5'-nucleotidase, cytosolic IB b (nt5c1bb), Danio rerio [F1QI68]

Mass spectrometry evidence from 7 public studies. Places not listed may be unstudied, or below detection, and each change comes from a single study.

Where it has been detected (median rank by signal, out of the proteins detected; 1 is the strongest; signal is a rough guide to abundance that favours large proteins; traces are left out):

- sperm | #710 of 4700 (1 study)
- PAC2 cells | #1100 of 6400 (1 study)
- ventricle | #1400 of 5000 (1 study)
- atrium | #1500 of 5300 (1 study)
- larval trunk | #1600 of 5700 (1 study)
- embryo | #2000 of 7700 (1 study)
- eye | #1600 of 2700 (1 study)
- larva | #3100 of 6000 (1 study)